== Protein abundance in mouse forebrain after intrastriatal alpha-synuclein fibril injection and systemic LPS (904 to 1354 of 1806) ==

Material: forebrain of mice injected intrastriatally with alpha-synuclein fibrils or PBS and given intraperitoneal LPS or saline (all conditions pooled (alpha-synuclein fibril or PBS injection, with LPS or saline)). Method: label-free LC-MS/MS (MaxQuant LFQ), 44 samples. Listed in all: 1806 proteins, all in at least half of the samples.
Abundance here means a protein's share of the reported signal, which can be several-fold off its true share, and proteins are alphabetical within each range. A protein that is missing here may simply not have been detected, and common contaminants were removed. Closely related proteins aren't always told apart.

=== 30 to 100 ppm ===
gene	protein id	name
Abr	Q5SSL4	Active breakpoint cluster region-related protein
Acaa1a/Acaa1b	Q921H8	3-ketoacyl-CoA thiolase A, peroxisomal
Acadm	P45952	Medium-chain specific acyl-CoA dehydrogenase, mitochondrial
Acadvl	P50544	Very long-chain specific acyl-CoA dehydrogenase, mitochondrial
Acp1	Q9D358	Low molecular weight phosphotyrosine protein phosphatase
Acsbg1	Q99PU5	Long-chain-fatty-acid--CoA ligase ACSBG1
Acsf2	Q8VCW8	Medium-chain acyl-CoA ligase ACSF2, mitochondrial
Actn2	Q9JI91	Alpha-actinin-2
Actr3b	Q641P0	Actin-related protein 3B
Acyp2	P56375	Acylphosphatase-2
Adam22	Q9R1V6	Disintegrin and metalloproteinase domain-containing protein 22
Adam23	Q9R1V7	Disintegrin and metalloproteinase domain-containing protein 23
Adcy5	P84309	Adenylate cyclase type 5
Adissp	Q9D1K7	Adipose-secreted signaling protein
Adk	P55264	Adenosine kinase
Adss2	P46664	Adenylosuccinate synthetase isozyme 2
Agap2	Q3UHD9	Arf-GAP with GTPase, ANK repeat and PH domain-containing protein 2
Agap3	Q8VHH5	Arf-GAP with GTPase, ANK repeat and PH domain-containing protein 3
Agfg1	Q8K2K6	Arf-GAP domain and FG repeat-containing protein 1
Ahsa1	Q8BK64	Activator of 90 kDa heat shock protein ATPase homolog 1
Ahsg	P29699	Alpha-2-HS-glycoprotein
Ak3	Q9WTP7	GTP:AMP phosphotransferase AK3, mitochondrial
Ak5	Q920P5	Adenylate kinase isoenzyme 5
Ap2s1	P62743	AP-2 complex subunit sigma
Ap3d1	O54774	AP-3 complex subunit delta-1
Appl1	Q8K3H0	DCC-interacting protein 13-alpha
Arfgap1	Q9EPJ9	ADP-ribosylation factor GTPase-activating protein 1
Arl8a	Q8VEH3	ADP-ribosylation factor-like protein 8A
Arrb1	Q8BWG8	Beta-arrestin-1
Ass1	P16460	Argininosuccinate synthase
Bcat1	P24288	Branched-chain-amino-acid aminotransferase, cytosolic
Blmh	Q8R016	Bleomycin hydrolase
Blvra	Q9CY64	Biliverdin reductase A
Blvrb	Q923D2	Flavin reductase (NADPH)
Bphl	Q8R164	Serine hydrolase BPHL
Brsk1	Q5RJI5	Serine/threonine-protein kinase BRSK1
Btf3l4	Q9CQH7	Transcription factor BTF3 homolog 4
Cadm4	Q8R464	Cell adhesion molecule 4
Caprin1	Q60865	Caprin-1
Cbr3	Q8K354	Carbonyl reductase [NADPH] 3
Cbx3	P23198	Chromobox protein homolog 3
Cds2	Q99L43	Phosphatidate cytidylyltransferase 2
Celf2	Q9Z0H4	CUGBP Elav-like family member 2
Ckap4	Q8BMK4	Cytoskeleton-associated protein 4
Ckap5	A2AGT5	Cytoskeleton-associated protein 5
Clic4	Q9QYB1	Chloride intracellular channel protein 4
Cntnap1	O54991	Contactin-associated protein 1
Cops3	O88543	COP9 signalosome complex subunit 3
Cops7a	Q9CZ04	COP9 signalosome complex subunit 7a
Cops8	Q8VBV7	COP9 signalosome complex subunit 8
Coro2b	Q8BH44	Coronin-2B
Cox7a2	P48771	Cytochrome c oxidase subunit 7A2, mitochondrial
Cracdl	E9Q3M9	Capping protein inhibiting regulator of actin like
Crk	Q8JZR2	Crk protein
Cryz	P47199	Quinone oxidoreductase
Csde1	Q91W50	Cold shock domain-containing protein E1
Csnk2b	P67871	Casein kinase II subunit beta
Ctsb	P10605	Cathepsin B
Cyb5a	P56395	Cytochrome b5
Cyb5b	Q9CQX2	Cytochrome b5 type B
Cyb5r3	Q9DCN2	NADH-cytochrome b5 reductase 3
Dars1	Q922B2	Aspartate--tRNA ligase, cytoplasmic
Dctn3	Q9Z0Y1	Dynactin subunit 3
Dctn4	Q8CBY8	Dynactin subunit 4
Ddb1	Q3U1J4	DNA damage-binding protein 1
Ddx17	Q501J6	Probable ATP-dependent RNA helicase DDX17
Ddx3x/D1Pas1	Q62167	ATP-dependent RNA helicase DDX3X
Diras2	Q5PR73	GTP-binding protein Di-Ras2
Dpy30	Q99LT0	Protein dpy-30 homolog
Dtd1	Q9DD18	D-aminoacyl-tRNA deacylase 1
Dync1i2	O88487	Cytoplasmic dynein 1 intermediate chain 2
Dync1li2	Q6PDL0	Cytoplasmic dynein 1 light intermediate chain 2
Dynll1	P63168	Dynein light chain 1, cytoplasmic
Eif2s1	Q6ZWX6	Eukaryotic translation initiation factor 2 subunit 1
Eif2s3x/Eif2s3y	Q9Z0N1	Eukaryotic translation initiation factor 2 subunit 3, X-linked
Eif4e	P63073	Eukaryotic translation initiation factor 4E
Eif4g1	Q6NZJ6	Eukaryotic translation initiation factor 4 gamma 1
Eif5	P59325	Eukaryotic translation initiation factor 5
Endod1	Q8C522	Endonuclease domain-containing 1 protein
Enoph1	Q8BGB7	Enolase-phosphatase E1
Epdr1	Q99M71	Mammalian ependymin-related protein 1
Ermn	Q5EBJ4	Ermin
Erp44	Q9D1Q6	Endoplasmic reticulum resident protein 44
Ezr	P26040	Ezrin
Farp1	F8VPU2	FERM, ARHGEF and pleckstrin domain-containing protein 1
Farsb	Q9WUA2	Phenylalanine--tRNA ligase beta subunit
Fbxo2	Q80UW2	F-box only protein 2
Fis1	Q9CQ92	Mitochondrial fission 1 protein
Fkbp3	Q62446	Peptidyl-prolyl cis-trans isomerase FKBP3
Fkbp4	P30416	Peptidyl-prolyl cis-trans isomerase FKBP4
Flot2	Q60634	Flotillin-2
Fn3krp	Q8K274	Ketosamine-3-kinase
Ftl1	P29391	Ferritin light chain 1
Fubp1	Q91WJ8	Far upstream element-binding protein 1
Ganab	Q8BHN3	Neutral alpha-glucosidase AB
Gars1	Q9CZD3	Glycine--tRNA ligase
Gdap1	O88741	Ganglioside-induced differentiation-associated protein 1
Gdap1l1	Q8VE33	Ganglioside-induced differentiation-associated protein 1-like 1
Get3	O54984	ATPase GET3
Gja1	P23242	Gap junction alpha-1 protein
Glrx5	Q80Y14	Glutaredoxin-related protein 5, mitochondrial
Gna11	P21278	Guanine nucleotide-binding protein subunit alpha-11
Gnl1	P36916	Guanine nucleotide-binding protein-like 1
Gpx1	P11352	Glutathione peroxidase 1
Gpx4	O70325	Phospholipid hydroperoxide glutathione peroxidase GPX4
Grpel1	Q99LP6	GrpE protein homolog 1, mitochondrial
Gsk3a	Q2NL51	Glycogen synthase kinase-3 alpha
Gsn	P13020	Gelsolin
Gsr	P47791	Glutathione reductase, mitochondrial
Gsto1	O09131	Glutathione S-transferase omega-1
H1-2	P15864	Histone H1.2
H2ax	P27661	Histone H2AX
Hars1	Q61035	Histidine--tRNA ligase, cytoplasmic
Hdgfl3	Q9JMG7	Hepatoma-derived growth factor-related protein 3
Hepacam	Q640R3	Hepatic and glial cell adhesion molecule
Hibch	Q8QZS1	3-hydroxyisobutyryl-CoA hydrolase, mitochondrial
Hint2	Q9D0S9	Adenosine 5'-monophosphoramidase HINT2
Hnrnph2	P70333	Heterogeneous nuclear ribonucleoprotein H2
Hnrnpr	Q8VHM5	Heterogeneous nuclear ribonucleoprotein Q
Hpx	Q91X72	Hemopexin
Hsbp1	Q9CQZ1	Heat shock factor-binding protein 1
Hsd17b4	P51660	Peroxisomal multifunctional enzyme type 2
Hspa1a/Hspa1b	Q61696	Heat shock 70 kDa protein 1A
Inpp1	P49442	Inositol polyphosphate 1-phosphatase
Inpp4a	Q9EPW0	Inositol polyphosphate-4-phosphatase type I A
Iqsec1	Q8R0S2	IQ motif and SEC7 domain-containing protein 1
Isoc2a	P85094	Isochorismatase domain-containing protein 2A
Itpr1	P11881	Inositol 1,4,5-trisphosphate-gated calcium channel ITPR1
Khdrbs1	Q60749	KH domain-containing, RNA-binding, signal transduction-associated protein 1
Kif1a	P33173	Kinesin-like protein KIF1A
Klc2	O88448	Kinesin light chain 2
Lancl1	O89112	Glutathione S-transferase LANCL1
Lancl2	Q9JJK2	LanC-like protein 2
Lgals1	P16045	Galectin-1
Lgi1	Q9JIA1	Leucine-rich glioma-inactivated protein 1
Lin7c	O88952	Protein lin-7 homolog C
Lrp1	Q91ZX7	Prolow-density lipoprotein receptor-related protein 1
Lrpap1	P55302	Alpha-2-macroglobulin receptor-associated protein
Lrpprc	Q6PB66	Leucine-rich PPR motif-containing protein, mitochondrial
Lrrc59	Q922Q8	Leucine-rich repeat-containing protein 59
Lta4h	P24527	Leukotriene A-4 hydrolase
Lxn	P70202	Latexin
Lypla2	Q9WTL7	Acyl-protein thioesterase 2
Mapk8ip3	Q9ESN9	C-Jun-amino-terminal kinase-interacting protein 3
Mat2a	Q3THS6	S-adenosylmethionine synthase isoform type-2
Mat2b	Q99LB6	Methionine adenosyltransferase 2 subunit beta
Me1	P06801	NADP-dependent malic enzyme
Me3	Q8BMF3	NADP-dependent malic enzyme, mitochondrial
Mecp2	Q9Z2D6	Methyl-CpG-binding protein 2
Mtcl3	Q6NZL0	Microtubule cross-linking factor 3
Myef2	Q8C854	Myelin expression factor 2
Nars1	Q8BP47	Asparagine--tRNA ligase, cytoplasmic
Naxd	Q9CZ42	ATP-dependent (S)-NAD(P)H-hydrate dehydratase
Nbea	Q9EPN1	Neurobeachin
Ncald	Q91X97	Neurocalcin-delta
Nckipsd	Q9ESJ4	NCK-interacting protein with SH3 domain
Ndrg1	Q62433	Protein NDRG1
Ndrg3	Q9QYF9	Protein NDRG3
Ndrg4	Q8BTG7	Protein NDRG4
Ndufa10	Q99LC3	NADH dehydrogenase [ubiquinone] 1 alpha subcomplex subunit 10, mitochondrial
Ndufa12	Q7TMF3	NADH dehydrogenase [ubiquinone] 1 alpha subcomplex subunit 12
Ndufa2	Q9CQ75	NADH dehydrogenase [ubiquinone] 1 alpha subcomplex subunit 2
Ndufb10	Q9DCS9	NADH dehydrogenase [ubiquinone] 1 beta subcomplex subunit 10
Ndufb4	Q9CQC7	NADH dehydrogenase [ubiquinone] 1 beta subcomplex subunit 4
Ndufs3	Q9DCT2	NADH dehydrogenase [ubiquinone] iron-sulfur protein 3, mitochondrial
Ndufs4	Q9CXZ1	NADH dehydrogenase [ubiquinone] iron-sulfur protein 4, mitochondrial
Ndufs8	Q8K3J1	NADH dehydrogenase [ubiquinone] iron-sulfur protein 8, mitochondrial
Nptx1	Q62443	Neuronal pentraxin-1
Nptxr	Q99J85	Neuronal pentraxin receptor
Nutf2	P61971	Nuclear transport factor 2
Pa2g4	P50580	Proliferation-associated protein 2G4
Pacsin2	Q9WVE8	Protein kinase C and casein kinase substrate in neurons protein 2
Paics	Q9DCL9	Bifunctional phosphoribosylaminoimidazole carboxylase/phosphoribosylaminoimidazole succinocarboxamide synthetase
Pals2	Q9JLB0	Protein PALS2
Pcca	Q91ZA3	Propionyl-CoA carboxylase alpha chain, mitochondrial
Pdcd5	P56812	Programmed cell death protein 5
Pdia4	P08003	Protein disulfide-isomerase A4
Pfdn1	Q9CWM4	Prefoldin subunit 1
Pfdn2	O70591	Prefoldin subunit 2
Pfdn5	Q9WU28	Prefoldin subunit 5
Pi4ka	E9Q3L2	Phosphatidylinositol 4-kinase alpha
Pip4k2a	O70172	Phosphatidylinositol 5-phosphate 4-kinase type-2 alpha
Pip4k2c	Q91XU3	Phosphatidylinositol 5-phosphate 4-kinase type-2 gamma
Pkia	P63248	cAMP-dependent protein kinase inhibitor alpha
Pld3	O35405	5'-3' exonuclease PLD3
Plppr4	Q7TME0	Phospholipid phosphatase-related protein type 4
Pls3	Q99K51	Plastin-3
Polr2m	A0A3B2WBC6	Polymerase (RNA) II (DNA directed) polypeptide M
Ppa2	Q91VM9	Inorganic pyrophosphatase 2, mitochondrial
Ppib	P24369	Peptidyl-prolyl cis-trans isomerase B
Ppp1r9a	H3BKQ7	Protein phosphatase 1, regulatory subunit 9A
Ppp2r5e	Q61151	Serine/threonine-protein phosphatase 2A 56 kDa regulatory subunit epsilon isoform
Prepl	Q8C167	Prolyl endopeptidase-like
Prkca	P20444	Protein kinase C alpha type
Prnp	P04925	Major prion protein
Prpsap2	Q8R574	Phosphoribosyl pyrophosphate synthase-associated protein 2
Prrt3	Q6PE13	Proline-rich transmembrane protein 3
Prune1	Q8BIW1	Exopolyphosphatase PRUNE1
Prxl2a	Q9CYH2	Peroxiredoxin-like 2A
Psma3	O70435	Proteasome subunit alpha type-3
Psma4	Q9R1P0	Proteasome subunit alpha type-4
Psmb4	P99026	Proteasome subunit beta type-4
Psmb5	O55234	Proteasome subunit beta type-5
Psmb7	P70195	Proteasome subunit beta type-7
Psmc1	P62192	26S proteasome regulatory subunit 4
Psmd1	Q3TXS7	26S proteasome non-ATPase regulatory subunit 1
Psmd3	P14685	26S proteasome non-ATPase regulatory subunit 3
Psmd4	O35226	26S proteasome non-ATPase regulatory subunit 4
Psmd5	Q8BJY1	26S proteasome non-ATPase regulatory subunit 5
Psme1	P97371	Proteasome activator complex subunit 1
Ptgds	O09114	Prostaglandin-H2 D-isomerase
Pvalb	P32848	Parvalbumin alpha
Pygm	Q9WUB3	Glycogen phosphorylase, muscle form
Rab3b	Q9CZT8	Ras-related protein Rab-3B
Rab5c	P35278	Ras-related protein Rab-5C
Rab6a	P35279	Ras-related protein Rab-6A
Rack1	P68040	Small ribosomal subunit protein RACK1
Rap1gap	A2ALS5	Rap1 GTPase-activating protein 1
Rap2b	P61226	Ras-related protein Rap-2b
Rapgef2	Q8CHG7	Rap guanine nucleotide exchange factor 2
Rasal1	Q9Z268	RasGAP-activating-like protein 1
Reep2	Q8VCD6	Receptor expression-enhancing protein 2
Relch	Q148V7	RAB11-binding protein RELCH
Rnh1	Q91VI7	Ribonuclease inhibitor
Rpl10/Rpl10l	Q6ZWV3	Large ribosomal subunit protein uL16
Rpl10a	P53026	Large ribosomal subunit protein uL1
Rpl13a	P19253	Large ribosomal subunit protein uL13
Rpl15	Q9CZM2	Large ribosomal subunit protein eL15
Rpl19	P84099	Large ribosomal subunit protein eL19
Rpl21	O09167	Large ribosomal subunit protein eL21
Rpl22	P67984	Large ribosomal subunit protein eL22
Rpl23	P62830	Large ribosomal subunit protein uL14
Rpl27a	P14115	Large ribosomal subunit protein uL15
Rpl28	P41105	Large ribosomal subunit protein eL28
Rpl29	P47915	Large ribosomal subunit protein eL29
Rpl3	P27659	Large ribosomal subunit protein uL3
Rpl30	P62889	Large ribosomal subunit protein eL30
Rpl31	P62900	Large ribosomal subunit protein eL31
Rpl32	P62911	Large ribosomal subunit protein eL32
Rpl8	P62918	Large ribosomal subunit protein uL2
Rpl9	P51410	Large ribosomal subunit protein uL6
Rps13	P62301	Small ribosomal subunit protein uS15
Rps14	P62264	Small ribosomal subunit protein uS11
Rps16	P14131	Small ribosomal subunit protein uS9
Rps18	P62270	Small ribosomal subunit protein uS13
Rps2	P25444	Small ribosomal subunit protein uS5
Rps21	Q9CQR2	Small ribosomal subunit protein eS21
Rps23	P62267	Small ribosomal subunit protein uS12
Rps26	P62855	Small ribosomal subunit protein eS26
Rps27	Q6ZWU9	Small ribosomal subunit protein eS27
Rps28	P62858	Small ribosomal subunit protein eS28
Rps5	P97461	Small ribosomal subunit protein uS7
RTRAF	Q9CQE8	RNA transcription, translation and transport factor protein
S100a5	P63084	Protein S100-A5
Sbf1	Q6ZPE2	Myotubularin-related protein 5
Scn2a	B1AWN6	Sodium channel protein type 2 subunit alpha
Scp2	P32020	Sterol carrier protein 2
Sec22b	O08547	Vesicle-trafficking protein SEC22b
Sec31a	Q3UPL0	Protein transport protein Sec31A
Set	Q9EQU5	Protein SET
Sh3bgrl	Q9JJU8	Adapter Sh3bgrl
Slc25a11	Q9CR62	Mitochondrial 2-oxoglutarate/malate carrier protein
Slc2a3	P32037	Solute carrier family 2, facilitated glucose transporter member 3
Slc4a10	Q5DTL9	Sodium-driven chloride bicarbonate exchanger
Snap47	Q8R570	Synaptosomal-associated protein 47
Snd1	Q78PY7	Staphylococcal nuclease domain-containing protein 1
Snrpd1	P62315	Small nuclear ribonucleoprotein Sm D1
Snrpd2	P62317	Small nuclear ribonucleoprotein Sm D2
Snrpe	P62305	Small nuclear ribonucleoprotein E
Snrpf	P62307	Small nuclear ribonucleoprotein F
Snx1	Q9WV80	Sorting nexin-1
Snx2	Q9CWK8	Sorting nexin-2
Snx3	O70492	Sorting nexin-3
Sparcl1	P70663	SPARC-like protein 1
Sptb	P15508	Spectrin beta chain, erythrocytic
Sri	Q6P069	Sorcin
Srsf1	Q6PDM2	Serine/arginine-rich splicing factor 1
Srsf7	Q8BL97	Serine/arginine-rich splicing factor 7
Ssb	P32067	Lupus La protein homolog
Stam	P70297	Signal transducing adapter molecule 1
Strn4	P58404	Striatin-4
Sugt1	Q9CX34	Protein SGT1 homolog
Syngr1	O55100	Synaptogyrin-1
Tbca	P48428	Tubulin-specific chaperone A
Th	P24529	Tyrosine 3-monooxygenase
Timm8a1	Q9WVA2	Mitochondrial import inner membrane translocase subunit Tim8 A
Timm9	Q9WV98	Mitochondrial import inner membrane translocase subunit Tim9
Tom1	O88746	Target of Myb1 membrane trafficking protein
Tpd52	Q62393	Tumor protein D52
Tpp2	Q64514	Tripeptidyl-peptidase 2
Trim28	Q62318	Transcription intermediary factor 1-beta
Tsfm	Q9CZR8	Elongation factor Ts, mitochondrial
Tst	P52196	Thiosulfate sulfurtransferase
Txndc17	Q9CQM5	Thioredoxin domain-containing protein 17
Txnrd1	Q9JMH6	Thioredoxin reductase 1, cytoplasmic
Ubap2l	Q80X50	Ubiquitin-associated protein 2-like
Ube2m	P61082	NEDD8-conjugating enzyme Ubc12
Ubqln1	Q8R317	Ubiquilin-1
Ufm1	P61961	Ubiquitin-fold modifier 1
Uqcrq	Q9CQ69	Cytochrome b-c1 complex subunit 8
Uso1	Q9Z1Z0	General vesicular transport factor p115
Usp14	Q9JMA1	Ubiquitin carboxyl-terminal hydrolase 14
Vamp1	Q62442	Vesicle-associated membrane protein 1
Vars1	Q9Z1Q9	Valine--tRNA ligase
Vdac3	Q60931	Non-selective voltage-gated ion channel VDAC3
Vps26b	Q8C0E2	Vacuolar protein sorting-associated protein 26B
Vps29	Q9QZ88	Vacuolar protein sorting-associated protein 29
Vta1	Q9CR26	Vacuolar protein sorting-associated protein VTA1 homolog
Wasf3	Q8VHI6	Actin-binding protein WASF3
Wdr13	Q91V09	WD repeat-containing protein 13
Wdr37	Q8CBE3	WD repeat-containing protein 37
Wdr47	Q8CGF6	WD repeat-containing protein 47
Yars1	Q91WQ3	Tyrosine--tRNA ligase, cytoplasmic
Zc2hc1a	Q8BJH1	Zinc finger C2HC domain-containing protein 1A

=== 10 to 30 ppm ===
gene name	protein id	description
Abhd12	Q99LR1	Lysophosphatidylserine lipase ABHD12
Acot1	O55137	Acyl-coenzyme A thioesterase 1
Adgrl3	Q80TS3	Adhesion G protein-coupled receptor L3
Adss1	P28650	Adenylosuccinate synthetase isozyme 1
Ahcyl2	Q68FL4	Putative adenosylhomocysteinase 3
Aifm1	Q9Z0X1	Apoptosis-inducing factor 1, mitochondrial
Akr7a2	Q8CG76	Aflatoxin B1 aldehyde reductase member 2
Aldh9a1	Q9JLJ2	4-trimethylaminobutyraldehyde dehydrogenase
Apmap	Q9D7N9	Adipocyte plasma membrane-associated protein
Arcn1	Q5XJY5	Coatomer subunit delta
Arl3	Q9WUL7	ADP-ribosylation factor-like protein 3
Atp8a1	P70704	Phospholipid-transporting ATPase IA
Bola2	Q8BGS2	BolA-like protein 2
Btbd8	D3YUB6	BTB/POZ domain-containing protein 8
Cacng8	Q8VHW2	Voltage-dependent calcium channel gamma-8 subunit
Calu	O35887	Calumenin
Camkk2	Q8C078	Calcium/calmodulin-dependent protein kinase kinase 2
Ccar2	Q8VDP4	Cell cycle and apoptosis regulator protein 2
Chchd2	Q9D1L0	Coiled-coil-helix-coiled-coil-helix domain-containing protein 2
Chordc1	Q9D1P4	Cysteine and histidine-rich domain-containing protein 1
Clip1	Q922J3	CAP-Gly domain-containing linker protein 1
Cnn3	Q9DAW9	Calponin-3
Cntnap2	Q9CPW0	Contactin-associated protein-like 2
Coq9	Q8K1Z0	Ubiquinone biosynthesis protein COQ9, mitochondrial
Coro7	Q9D2V7	Coronin-7
Cryab	P23927	Alpha-crystallin B chain
Cse1l	Q9ERK4	Exportin-2
Cul3	Q9JLV5	Cullin-3
Cuta	Q9CQ89	Protein CutA
Dazap1	Q9JII5	DAZ-associated protein 1
Decr1	Q9CQ62	2,4-dienoyl-CoA reductase [(3E)-enoyl-CoA-producing], mitochondrial
Dtna	Q8CFR5	Dystrobrevin
Ehd1	Q9WVK4	EH domain-containing protein 1
Eif3a	P23116	Eukaryotic translation initiation factor 3 subunit A
Eif3b	Q8JZQ9	Eukaryotic translation initiation factor 3 subunit B
Eif3c	Q8R1B4	Eukaryotic translation initiation factor 3 subunit C
Epn2	Q8CHU3	Epsin-2
Fahd1	Q8R0F8	Oxaloacetate tautomerase FAHD1, mitochondrial
Farsa	Q8C0C7	Phenylalanine--tRNA ligase alpha subunit
Fdps	Q920E5	Farnesyl pyrophosphate synthase
Flna	Q8BTM8	Filamin-A
G6pdx	Q00612	Glucose-6-phosphate 1-dehydrogenase X
Gabra1	P62812	Gamma-aminobutyric acid receptor subunit alpha-1
Gart	Q64737	Trifunctional purine biosynthetic protein adenosine-3
Gas7	Q60780	Growth arrest-specific protein 7
Gatd1	Q8BFQ8	Glutamine amidotransferase-like class 1 domain-containing protein 1
Gltp	Q9JL62	Glycolipid transfer protein
Gnas	P63094	Guanine nucleotide-binding protein G(s) subunit alpha isoforms short
Gng4	P50153	Guanine nucleotide-binding protein G(I)/G(S)/G(O) subunit gamma-4
Gps1	Q99LD4	COP9 signalosome complex subunit 1
Grcc10	O35127	Protein C10
Grm3	Q9QYS2	Metabotropic glutamate receptor 3
Gspt1	Q8R050	Eukaryotic peptide chain release factor GTP-binding subunit ERF3A
Hacd3	Q8K2C9	Very-long-chain (3R)-3-hydroxyacyl-CoA dehydratase 3
Hdlbp	Q8VDJ3	Vigilin
Hgs	Q99LI8	Hepatocyte growth factor-regulated tyrosine kinase substrate
Hmox2	O70252	Heme oxygenase 2
Hp1bp3	Q3TEA8	Heterochromatin protein 1-binding protein 3
Htt	P42859	Huntingtin
Huwe1	Q7TMY8	E3 ubiquitin-protein ligase HUWE1
Iars2	Q8BIJ6	Isoleucine--tRNA ligase, mitochondrial
Ipo5	Q8BKC5	Importin-5
Jpt1	P97825	Jupiter microtubule associated homolog 1
Kif5b	Q61768	Kinesin-1 heavy chain
Lingo1	Q9D1T0	Leucine-rich repeat and immunoglobulin-like domain-containing nogo receptor-interacting protein 1
Lmnb1	P14733	Lamin-B1
Lrrc47	Q505F5	Leucine-rich repeat-containing protein 47
Ly6h	Q9WUC3	Lymphocyte antigen 6H
Madd	Q80U28	MAP kinase-activating death domain protein
Mag	P20917	Myelin-associated glycoprotein
Map6d1	Q14BB9	MAP6 domain-containing protein 1
Map7d1	A2AJI0	MAP7 domain-containing protein 1
Marcksl1	P28667	MARCKS-related protein
Mlf2	Q99KX1	Myeloid leukemia factor 2
Ndufa13	Q9ERS2	NADH dehydrogenase [ubiquinone] 1 alpha subcomplex subunit 13
Ndufs2	Q91WD5	NADH dehydrogenase [ubiquinone] iron-sulfur protein 2, mitochondrial
Ndufs5	Q99LY9	NADH dehydrogenase [ubiquinone] iron-sulfur protein 5
Necab2	Q91ZP9	N-terminal EF-hand calcium-binding protein 2
Nol3	Q9D1X0	Nucleolar protein 3
Nrxn1	Q9CS84	Neurexin-1
Nrxn3	Q6P9K9	Neurexin-3
Nucb1	Q02819	Nucleobindin-1
Numbl	O08919	Numb-like protein
Pccb	Q99MN9	Propionyl-CoA carboxylase beta chain, mitochondrial
Pdap1	Q3UHX2	28 kDa heat- and acid-stable phosphoprotein
Pex5l	Q8C437	PEX5-related protein
Pfdn6	Q03958	Prefoldin subunit 6
Picalm	Q7M6Y3	Phosphatidylinositol-binding clathrin assembly protein
Ppm1h	Q3UYC0	Protein phosphatase 1H
Ppp1r1a	Q9ERT9	Protein phosphatase 1 regulatory subunit 1A
Prkar1b	P12849	cAMP-dependent protein kinase type I-beta regulatory subunit
Prxl2b	Q9DB60	Prostamide/prostaglandin F synthase
Ptpn11	P35235	Tyrosine-protein phosphatase non-receptor type 11
Rab21	P35282	Ras-related protein Rab-21
Rab5b	P61021	Ras-related protein Rab-5B
Rogdi	Q3TDK6	Protein rogdi homolog
Rpl17	Q9CPR4	Large ribosomal subunit protein uL22
Rpl26	P61255	Large ribosomal subunit protein uL24
Rpl34	Q9D1R9	Large ribosomal subunit protein eL34
Rpl35	Q6ZWV7	Large ribosomal subunit protein uL29
Rpl36	P47964	Large ribosomal subunit protein eL36
Rps15a	P62245	Small ribosomal subunit protein uS8
Rps24	P62849	Small ribosomal subunit protein eS24
Ruvbl1	P60122	RuvB-like 1
S100a1	P56565	Protein S100-A1
Sae1	Q9R1T2	SUMO-activating enzyme subunit 1
Sccpdh	Q8R127	Saccharopine dehydrogenase-like oxidoreductase
Sec14l2	Q99J08	SEC14-like protein 2
Septin4	P28661	Septin-4
Serpina1e	Q00898	Alpha-1-antitrypsin 1-5
Setd7	Q8VHL1	Histone-lysine N-methyltransferase SETD7
Sgtb	Q8VD33	Small glutamine-rich tetratricopeptide repeat-containing protein beta
Sh3bgrl2	Q8BG73	SH3 domain-binding glutamic acid-rich-like protein 2
Slc6a17	Q8BJI1	Sodium-dependent neutral amino acid transporter SLC6A17
Snrnp70	Q62376	U1 small nuclear ribonucleoprotein 70 kDa
Sptbn4	E9PX29	Spectrin beta chain
Srgap3	Q812A2	SLIT-ROBO Rho GTPase-activating protein 3
Srsf4	Q8VE97	Serine/arginine-rich splicing factor 4
Sst	P60041	Somatostatin
Strap	Q9Z1Z2	Serine-threonine kinase receptor-associated protein
Strn	O55106	Striatin
Stx7	O70439	Syntaxin-7
Stxbp5	Q8K400	Syntaxin-binding protein 5
Stxbp5l	Q5DQR4	Syntaxin-binding protein 5-like
Syt7	Q9R0N7	Synaptotagmin-7
Tmem30a	Q8VEK0	Cell cycle control protein 50A
Tnik	P83510	Traf2 and NCK-interacting protein kinase
Tomm34	Q9CYG7	Mitochondrial import receptor subunit TOM34
Tprg1l	Q9DBS2	Tumor protein p63-regulated gene 1-like protein
Trim3	Q9R1R2	Tripartite motif-containing protein 3
Trio	Q0KL02	Triple functional domain protein
Tsc22d1	P62500	TSC22 domain family protein 1
Ube2d2	P62838	Ubiquitin-conjugating enzyme E2 D2
Uqcr10	Q8R1I1	Cytochrome b-c1 complex subunit 9
Vbp1	P61759	Prefoldin subunit 3
Wasl	Q91YD9	Actin nucleation-promoting factor WASL
Xpnpep1	Q6P1B1	Xaa-Pro aminopeptidase 1